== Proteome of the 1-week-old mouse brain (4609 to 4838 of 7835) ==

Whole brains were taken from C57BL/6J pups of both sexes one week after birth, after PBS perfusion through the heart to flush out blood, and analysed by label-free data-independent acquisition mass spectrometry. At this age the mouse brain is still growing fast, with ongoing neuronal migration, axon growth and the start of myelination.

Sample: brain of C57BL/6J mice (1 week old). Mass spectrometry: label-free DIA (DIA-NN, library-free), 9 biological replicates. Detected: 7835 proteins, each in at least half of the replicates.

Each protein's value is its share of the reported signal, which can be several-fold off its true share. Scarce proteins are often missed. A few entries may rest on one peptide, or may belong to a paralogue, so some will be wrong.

4609. Mrfap1 – MORF4 family-associated protein 1 [Q9CQL7] — 15 ppm
4610. Dtd2 – D-aminoacyl-tRNA deacylase 2 [Q8BHA3] — 15 ppm
4611. Igf2bp1 – Insulin-like growth factor 2 mRNA-binding protein 1 [O88477] — 15 ppm
4612. Crybg1 – Crystallin beta-gamma domain-containing 1 [A0A0G2JG52] — 15 ppm, detected in 6 of 9
4613. Nat10 – RNA cytidine acetyltransferase [Q8K224] — 15 ppm
4614. Icam5 – Intercellular adhesion molecule 5 [Q60625] — 15 ppm
4615. Matk – Megakaryocyte-associated tyrosine-protein kinase [P41242] — 15 ppm
4616. Hmg20a – High mobility group protein 20A [Q9DC33] — 15 ppm
4617. Vps13c – Intermembrane lipid transfer protein VPS13C [Q8BX70] — 15 ppm
4618. Susd1 – Sushi domain-containing 1 [E9Q3H4] — 15 ppm
4619. Adarb1 – Double-stranded RNA-specific editase 1 [Q91ZS8] — 15 ppm
4620. Ppic – Peptidyl-prolyl cis-trans isomerase C [P30412] — 15 ppm
4621. Als2 – Alsin [Q920R0] — 15 ppm
4622. Yipf4 – Protein YIPF4 [Q8C407] — 15 ppm
4623. Fmnl1 – Formin-like protein 1 [Q9JL26] — 15 ppm
4624. Gtf2e1 – General transcription factor IIE subunit 1 [Q9D0D5] — 15 ppm
4625. Ca4 – Carbonic anhydrase 4 [Q64444] — 15 ppm
4626. Tmem245 – Transmembrane protein 245 [B1AZA5] — 15 ppm
4627. Rbm6 – RNA-binding motif protein 6 [S4R1W5] — 15 ppm
4628. Abhd17c – Alpha/beta hydrolase domain-containing protein 17C [Q8VCV1] — 15 ppm
4629. Mrtfb – Myocardin-related transcription factor B [P59759] — 15 ppm
4630. Plekha6 – Pleckstrin homology domain-containing family A member 6 [Q7TQG1] — 15 ppm
4631. Abhd4 – (Lyso)-N-acylphosphatidylethanolamine lipase [Q8VD66] — 15 ppm
4632. Lrrfip2 – Leucine-rich repeat flightless-interacting protein 2 [Q91WK0] — 15 ppm
4633. Maea – E3 ubiquitin-protein transferase MAEA [Q4VC33] — 15 ppm
4634. Lrrc8b – Volume-regulated anion channel subunit LRRC8B [Q5DU41] — 15 ppm
4635. Tmem214 – Transmembrane protein 214 [Q8BM55] — 15 ppm
4636. Zer1 – Protein zer-1 homolog [Q80ZJ6] — 15 ppm
4637. Homer3 – Homer protein homolog 3 [Q99JP6] — 15 ppm
4638. Bcl11b – B-cell lymphoma/leukemia 11B [Q99PV8] — 15 ppm
4639. Ephx1 – Epoxide hydrolase 1 [Q9D379] — 15 ppm
4640. Fam107b – Protein FAM107B [Q3TGF2] — 15 ppm
4641. Pgpep1 – Pyroglutamyl-peptidase 1 [Q9ESW8] — 15 ppm
4642. Pias2 – E3 SUMO-protein ligase PIAS2 [Q8C5D8] — 15 ppm, detected in 8 of 9
4643. Acox3 – Peroxisomal acyl-coenzyme A oxidase 3 [Q9EPL9] — 15 ppm
4644. Ctcf – Transcriptional repressor CTCF [Q61164] — 15 ppm
4645. Ccnk – Cyclin-K [O88874] — 15 ppm
4646. Plcb3 – 1-phosphatidylinositol 4,5-bisphosphate phosphodiesterase beta-3 [P51432] — 15 ppm
4647. Ly6e – Lymphocyte antigen 6E [Q64253] — 15 ppm
4648. Magee1 – Melanoma-associated antigen E1 [Q6PCZ4] — 15 ppm
4649. Papola – Poly(A) polymerase alpha [Q61183] — 15 ppm
4650. Zc3h13 – Zinc finger CCCH domain-containing protein 13 [E9Q784] — 15 ppm
4651. Smc4 – Structural maintenance of chromosomes protein 4 [Q8CG47] — 15 ppm
4652. Eif1a – Eukaryotic translation initiation factor 1A [Q60872] — 15 ppm
4653. Acp6 – Lysophosphatidic acid phosphatase type 6 [Q8BP40] — 15 ppm
4654. Plcd1 – 1-phosphatidylinositol 4,5-bisphosphate phosphodiesterase delta-1 [Q8R3B1] — 15 ppm
4655. Slc1a6 – Excitatory amino acid transporter 4 [O35544] — 15 ppm
4656. Olfm2 – Noelin-2 [Q8BM13] — 15 ppm
4657. Tbk1 – Serine/threonine-protein kinase TBK1 [Q9WUN2] — 15 ppm
4658. Sppl2b – Signal peptide peptidase-like 2B [Q3TD49] — 15 ppm
4659. Elapor2 – Endosome/lysosome-associated apoptosis and autophagy regulator family member 2 [Q3UZV7] — 15 ppm
4660. Sptbn4 – Spectrin beta chain [E9PX29] — 15 ppm
4661. Tgm2 – Protein-glutamine gamma-glutamyltransferase 2 [P21981] — 15 ppm
4662. Katnb1 – Katanin p80 WD40 repeat-containing subunit B1 [Q8BG40] — 15 ppm
4663. Tubgcp3 – Gamma-tubulin complex component 3 [P58854] — 15 ppm
4664. Neto2 – Neuropilin and tolloid-like protein 2 [Q8BNJ6] — 15 ppm
4665. Pam16 – Mitochondrial import inner membrane translocase subunit TIM16 [Q9CQV1] — 15 ppm, detected in 8 of 9
4666. Pkn2 – Serine/threonine-protein kinase N2 [Q8BWW9] — 15 ppm, detected in 8 of 9
4667. Tmem160 – Transmembrane protein 160 [Q9D938] — 15 ppm
4668. Akap10 – A-kinase anchor protein 10, mitochondrial [O88845] — 15 ppm
4669. Col18a1 – Collagen alpha-1(XVIII) chain [P39061] — 15 ppm
4670. Frrs1l – DOMON domain-containing protein FRRS1L [B1AXV0] — 15 ppm
4671. Tex2 – Testis-expressed protein 2 [Q6ZPJ0] — 15 ppm
4672. Rgs7bp – Regulator of G-protein signaling 7-binding protein [Q8BQP9] — 15 ppm
4673. Sun2 – SUN domain-containing protein 2 [Q8BJS4] — 15 ppm
4674. Bag4 – BAG family molecular chaperone regulator 4 [Q8CI61] — 15 ppm
4675. Ppp1r10 – Serine/threonine-protein phosphatase 1 regulatory subunit 10 [Q80W00] — 15 ppm
4676. Wwp1 – NEDD4-like E3 ubiquitin-protein ligase WWP1 [Q8BZZ3] — 15 ppm
4677. Yy1 – Transcriptional repressor protein YY1 [Q00899] — 15 ppm
4678. Tars2 – Threonine--tRNA ligase, mitochondrial [Q3UQ84] — 15 ppm
4679. Zc3h18 – Zinc finger CCCH domain-containing protein 18 [Q0P678] — 15 ppm
4680. Abca3 – Phospholipid-transporting ATPase ABCA3 [Q8R420] — 15 ppm
4681. Myorg – Myogenesis-regulating glycosidase [Q69ZQ1] — 15 ppm
4682. Thoc7 – THO complex subunit 7 homolog [Q7TMY4] — 15 ppm
4683. Trmt6 – tRNA (adenine(58)-N(1))-methyltransferase non-catalytic subunit TRM6 [Q8CE96] — 15 ppm
4684. Sphkap – A-kinase anchor protein SPHKAP [Q6NSW3] — 15 ppm
4685. Creg1 – Protein CREG1 [O88668] — 15 ppm
4686. Snx18 – Sorting nexin-18 [Q91ZR2] — 15 ppm
4687. Dach1 – Dachshund homolog 1 [Q9QYB2] — 15 ppm
4688. Aga – N(4)-(beta-N-acetylglucosaminyl)-L-asparaginase [Q64191] — 15 ppm
4689. Astn2 – Astrotactin-2 [Q80Z10] — 15 ppm
4690. Cybc1 – Cytochrome b-245 chaperone 1 [Q3TYS2] — 15 ppm
4691. Mrps17 – Small ribosomal subunit protein uS17m [Q9CQE3] — 15 ppm
4692. Lama2 – Laminin subunit alpha-2 [Q60675] — 15 ppm
4693. Cdc42se2 – CDC42 small effector protein 2 [Q8BGH7] — 15 ppm
4694. Nek7 – Serine/threonine-protein kinase Nek7 [Q9ES74] — 15 ppm
4695. Gtf2b – Transcription initiation factor IIB [P62915] — 15 ppm
4696. Wwc2 – Protein WWC2 [Q6NXJ0] — 15 ppm
4697. Nrm – Nurim [Q8VC65] — 15 ppm
4698. Mospd2 – Motile sperm domain-containing protein 2 [Q9CWP6] — 15 ppm
4699. Scamp2 – Secretory carrier-associated membrane protein 2 [Q9ERN0] — 15 ppm
4700. Wdr45b – WD repeat domain phosphoinositide-interacting protein 3 [Q9CR39] — 15 ppm
4701. Mtr – Methionine synthase [A6H5Y3] — 15 ppm
4702. Agfg2 – Arf-GAP domain and FG repeat-containing protein 2 [Q80WC7] — 15 ppm
4703. Dbr1 – Lariat debranching enzyme [Q923B1] — 15 ppm
4704. Mdk – Midkine [P12025] — 15 ppm
4705. Tmem120a – Transmembrane protein 120A [Q8C1E7] — 15 ppm
4706. Iba57 – Iron-sulfur cluster assembly factor IBA57, mitochondrial [Q8CAK1] — 15 ppm
4707. Cers6 – Ceramide synthase 6 [Q8C172] — 14 ppm
4708. Clic6 – Chloride intracellular channel protein 6 [Q8BHB9] — 14 ppm
4709. Nr2c2 – Nuclear receptor subfamily 2 group C member 2 [P49117] — 14 ppm
4710. Grwd1 – Glutamate-rich WD repeat-containing protein 1 [Q810D6] — 14 ppm
4711. Stard3nl – STARD3 N-terminal-like protein [Q9DCI3] — 14 ppm
4712. Plch2 – 1-phosphatidylinositol 4,5-bisphosphate phosphodiesterase eta-2 [A2AP18] — 14 ppm
4713. Zc3hc1 – Zinc finger C3HC-type protein 1 [Q80YV2] — 14 ppm
4714. Wfikkn2 – WAP, Kazal, immunoglobulin, Kunitz and NTR domain-containing protein 2 [Q7TQN3] — 14 ppm, detected in 8 of 9
4715. Rp2 – Protein XRP2 [Q9EPK2] — 14 ppm
4716. Lamb2 – Laminin subunit beta-2 [Q61292] — 14 ppm
4717. Cdc73 – Parafibromin [Q8JZM7] — 14 ppm
4718. Ubac1 – Ubiquitin-associated domain-containing protein 1 [Q8VDI7] — 14 ppm
4719. B4galnt1 – Beta-1,4 N-acetylgalactosaminyltransferase 1 [Q09200] — 14 ppm
4720. Slc25a24 – Mitochondrial adenyl nucleotide antiporter SLC25A24 [Q8BMD8] — 14 ppm
4721. Tmed8 – Protein TMED8 [Q3UHI4] — 14 ppm
4722. Supv3l1 – ATP-dependent RNA helicase SUPV3L1, mitochondrial [Q80YD1] — 14 ppm
4723. Mdga2 – MAM domain-containing glycosylphosphatidylinositol anchor protein 2 [P60755] — 14 ppm
4724. Fbxo30 – F-box only protein 30 [Q8BJL1] — 14 ppm
4725. Usp3 – Ubiquitin carboxyl-terminal hydrolase 3 [Q91W36] — 14 ppm
4726. Uprt – Uracil phosphoribosyltransferase homolog [B1AVZ0] — 14 ppm
4727. Mtmr1 – Phosphatidylinositol-3-phosphate phosphatase MTMR1 [Q9Z2C4] — 14 ppm
4728. Sgsm1 – Small G protein signaling modulator 1 [Q8BPQ7] — 14 ppm
4729. Alkbh6 – Probable RNA/DNA demethylase ALKBH6 [Q8K2U2] — 14 ppm
4730. Tmem201 – Transmembrane protein 201 [A2A8U2] — 14 ppm
4731. Terf2ip – Telomeric repeat-binding factor 2-interacting protein 1 [Q91VL8] — 14 ppm
4732. Selenoo – Protein adenylyltransferase SelO, mitochondrial [Q9DBC0] — 14 ppm
4733. Gosr2 – Golgi SNAP receptor complex member 2 [O35166] — 14 ppm
4734. Nsg2 – Neuronal vesicle trafficking-associated protein 2 [P47759] — 14 ppm
4735. Ntng1 – Netrin-G1 [Q8R4G0] — 14 ppm
4736. Vps37b – Vacuolar protein sorting-associated protein 37B [Q8R0J7] — 14 ppm
4737. Qrsl1 – Glutamyl-tRNA(Gln) amidotransferase subunit A, mitochondrial [Q9CZN8] — 14 ppm
4738. Pcbd2 – Pterin-4-alpha-carbinolamine dehydratase 2 [Q9CZL5] — 14 ppm, detected in 5 of 9
4739. Tcf4 – Transcription factor 4 [Q60722] — 14 ppm, detected in 8 of 9
4740. Adgrb3 – Adhesion G protein-coupled receptor B3 [Q80ZF8] — 14 ppm
4741. Gfod1 – Glucose-fructose oxidoreductase domain-containing protein 1 [Q3UHD2] — 14 ppm
4742. Itga7 – Integrin alpha-7 [Q61738] — 14 ppm
4743. Col12a1 – Collagen alpha-1(XII) chain [Q60847] — 14 ppm
4744. Baz2b – Bromodomain adjacent to zinc finger domain protein 2B [A2AUY4] — 14 ppm
4745. Pds5a – Sister chromatid cohesion protein PDS5 homolog A [Q6A026] — 14 ppm
4746. Stxbp5l – Syntaxin-binding protein 5-like [Q5DQR4] — 14 ppm
4747. Wwp2 – NEDD4-like E3 ubiquitin-protein ligase WWP2 [Q9DBH0] — 14 ppm
4748. Rbm7 – RNA-binding protein 7 [Q9CQT2] — 14 ppm
4749. Lyar – Cell growth-regulating nucleolar protein [Q08288] — 14 ppm
4750. Clcn5 – H(+)/Cl(-) exchange transporter 5 [Q9WVD4] — 14 ppm
4751. Gulp1 – PTB domain-containing engulfment adapter protein 1 [Q8K2A1] — 14 ppm
4752. Stk38 – Serine/threonine-protein kinase 38 [Q91VJ4] — 14 ppm
4753. Gldc – Glycine dehydrogenase (decarboxylating), mitochondrial [Q91W43] — 14 ppm
4754. Ndufaf5 – Arginine-hydroxylase NDUFAF5, mitochondrial [A2APY7] — 14 ppm
4755. Ppwd1 – Peptidylprolyl isomerase domain and WD repeat-containing protein 1 [Q8CEC6] — 14 ppm
4756. Dnajb12 – DnaJ homolog subfamily B member 12 [Q9QYI4] — 14 ppm
4757. Mrps11 – Small ribosomal subunit protein uS11m [Q9DCA2] — 14 ppm
4758. Tspan9 – Tetraspanin-9 [Q8BJU2] — 14 ppm
4759. Tubgcp2 – Gamma-tubulin complex component 2 [Q921G8] — 14 ppm
4760. Polr2d – DNA-directed RNA polymerase II subunit RPB4 [Q9D7M8] — 14 ppm
4761. Fer – Tyrosine-protein kinase Fer [P70451] — 14 ppm
4762. Zzef1 – Zinc finger ZZ-type and EF-hand domain-containing protein 1 [Q5SSH7] — 14 ppm
4763. Wdr45 – WD repeat domain phosphoinositide-interacting protein 4 [Q91VM3] — 14 ppm
4764. Pwp1 – Periodic tryptophan protein 1 homolog [Q99LL5] — 14 ppm
4765. Utp4 – U3 small nucleolar RNA-associated protein 4 homolog [Q8R2N2] — 14 ppm, detected in 8 of 9
4766. Tdrd3 – Tudor domain-containing protein 3 [Q91W18] — 14 ppm
4767. Tmem70 – Transmembrane protein 70, mitochondrial [Q921N7] — 14 ppm
4768. Sez6 – Seizure protein 6 [Q7TSK2] — 14 ppm
4769. Letmd1 – LETM1 domain-containing protein 1 [Q924L1] — 14 ppm
4770. Mrpl35 – Large ribosomal subunit protein bL35m [Q9CQL6] — 14 ppm
4771. Sirt5 – NAD-dependent protein deacylase sirtuin-5, mitochondrial [Q8K2C6] — 14 ppm
4772. Cog4 – Conserved oligomeric Golgi complex subunit 4 [Q8R1U1] — 14 ppm
4773. Arhgap32 – Rho GTPase-activating protein 32 [Q811P8] — 14 ppm
4774. Gprasp1 – G-protein coupled receptor-associated sorting protein 1 [Q5U4C1] — 14 ppm
4775. Galns – N-acetylgalactosamine-6-sulfatase [Q571E4] — 14 ppm
4776. Dop1b – Protein DOP1B [Q3UHQ6] — 14 ppm
4777. Sall4 – Sal-like protein 4 [Q8BX22] — 14 ppm, detected in 8 of 9
4778. Cdc40 – Pre-mRNA-processing factor 17 [Q9DC48] — 14 ppm
4779. Enpp5 – Ectonucleotide pyrophosphatase/phosphodiesterase family member 5 [Q9EQG7] — 14 ppm
4780. Dync2i2 – Cytoplasmic dynein 2 intermediate chain 2 [Q5U4F6] — 14 ppm
4781. Smpd4 – Sphingomyelin phosphodiesterase 4 [Q6ZPR5] — 14 ppm
4782. Ttyh3 – Protein tweety homolog 3 [Q6P5F7] — 14 ppm
4783. Pomgnt2 – Protein O-linked-mannose beta-1,4-N-acetylglucosaminyltransferase 2 [Q8BW41] — 14 ppm
4784. Fkbp9 – Peptidyl-prolyl cis-trans isomerase FKBP9 [Q9Z247] — 14 ppm
4785. Nkap – NF-kappa-B-activating protein [Q9D0F4] — 14 ppm, detected in 8 of 9
4786. Hexim1 – Protein HEXIM1 [Q8R409] — 14 ppm
4787. Ctr9 – RNA polymerase-associated protein CTR9 homolog [Q62018] — 14 ppm
4788. Mrps33 – Small ribosomal subunit protein mS33 [Q9D2R8] — 14 ppm
4789. Nckipsd – NCK-interacting protein with SH3 domain [Q9ESJ4] — 14 ppm
4790. Swap70 – Switch-associated protein 70 [Q6A028] — 14 ppm
4791. Nsmf – NMDA receptor synaptonuclear signaling and neuronal migration factor [Q99NF2] — 14 ppm
4792. Mrpl14 – Large ribosomal subunit protein uL14m [Q9D1I6] — 14 ppm
4793. Phf6 – PHD finger protein 6 [Q9D4J7] — 14 ppm
4794. Stag1 – Cohesin subunit SA-1 [Q9D3E6] — 14 ppm
4795. Odr4 – Protein odr-4 homolog [Q4PJX1] — 14 ppm
4796. Lrch1 – Leucine-rich repeat and calponin homology domain-containing protein 1 [P62046] — 14 ppm
4797. Tbpl1 – TATA box-binding protein-like 1 [P62340] — 14 ppm
4798. Wwc1 – Protein KIBRA [Q5SXA9] — 14 ppm
4799. Lig1 – DNA ligase 1 [P37913] — 14 ppm
4800. Gramd1b – Protein Aster-B [Q80TI0] — 14 ppm
4801. Hdhd3 – Haloacid dehalogenase-like hydrolase domain-containing protein 3 [Q9CYW4] — 14 ppm
4802. Crtac1 – Cartilage acidic protein 1 [Q8R555] — 14 ppm
4803. Plekha5 – Pleckstrin homology domain-containing, family A member 5 [E9Q6H8] — 14 ppm
4804. S1pr1 – Sphingosine 1-phosphate receptor 1 [O08530] — 14 ppm
4805. Adcy6 – Adenylate cyclase type 6 [Q01341] — 14 ppm
4806. Slc4a10 – Sodium-driven chloride bicarbonate exchanger [Q5DTL9] — 14 ppm
4807. Mocs2 – Molybdopterin synthase catalytic subunit [Q9Z223] — 14 ppm
4808. Cyth2 – Cytohesin-2 [P63034] — 14 ppm
4809. Trip11 – Thyroid hormone receptor interactor 11 [E9Q512] — 14 ppm
4810. Vma22 – Vacuolar ATPase assembly protein VMA22 [Q8VE99] — 14 ppm
4811. Carmil2 – Capping protein, Arp2/3 and myosin-I linker protein 2 [Q3V3V9] — 14 ppm
4812. Dnph1 – 5-hydroxymethyl-dUMP N-hydrolase [Q80VJ3] — 14 ppm
4813. Smndc1 – Survival of motor neuron-related-splicing factor 30 [Q8BGT7] — 14 ppm
4814. Zw10 – Centromere/kinetochore protein zw10 homolog [O54692] — 14 ppm
4815. Sdf4 – 45 kDa calcium-binding protein [Q61112] — 14 ppm
4816. Uqcc1 – Ubiquinol-cytochrome c reductase complex assembly factor 1 [Q9CWU6] — 14 ppm
4817. Igsf1 – Immunoglobulin superfamily member 1 [Q7TQA1] — 14 ppm
4818. Rprd2 – Regulation of nuclear pre-mRNA domain-containing protein 2 [Q6NXI6] — 14 ppm
4819. Snrnp27 – U4/U6.U5 small nuclear ribonucleoprotein 27 kDa protein [Q8K194] — 14 ppm
4820. Mpp1 – 55 kDa erythrocyte membrane protein [P70290] — 14 ppm
4821. Vhl – von Hippel-Lindau disease tumor suppressor [P40338] — 14 ppm
4822. Diablo – Diablo IAP-binding mitochondrial protein [Q9JIQ3] — 14 ppm
4823. Gab1 – GRB2-associated-binding protein 1 [Q9QYY0] — 14 ppm
4824. Nfyb – Nuclear transcription factor Y subunit beta [P63139] — 14 ppm
4825. Hdac4 – Histone deacetylase 4 [Q6NZM9] — 14 ppm
4826. Rps6ka1 – Ribosomal protein S6 kinase alpha-1 [P18653] — 14 ppm
4827. Kcnq2 – Potassium voltage-gated channel subfamily KQT member 2 [Q9Z351] — 14 ppm
4828. Lrrc8c – Volume-regulated anion channel subunit LRRC8C [Q8R502] — 14 ppm
4829. Q9CWU4 – UPF0690 protein C1orf52 homolog — 14 ppm
4830. Tgoln1 – Trans-Golgi network integral membrane protein 1 [Q62313] — 14 ppm
4831. Golph3l – Golgi phosphoprotein 3-like [Q8R088] — 14 ppm
4832. Nptx1 – Neuronal pentraxin-1 [Q62443] — 14 ppm
4833. Mrps2 – Small ribosomal subunit protein uS2m [Q924T2] — 14 ppm
4834. Rab34 – Ras-related protein Rab-34 [Q64008] — 14 ppm
4835. Gpr107 – Protein GPR107 [Q8BUV8] — 14 ppm
4836. Pcmtd1 – Protein-L-isoaspartate O-methyltransferase domain-containing protein 1 [P59913] — 14 ppm
4837. Ftsj3 – pre-rRNA 2'-O-ribose RNA methyltransferase FTSJ3 [Q9DBE9] — 14 ppm
4838. Csnk1g1 – Casein kinase I isoform gamma-1 [Q8BTH8] — 14 ppm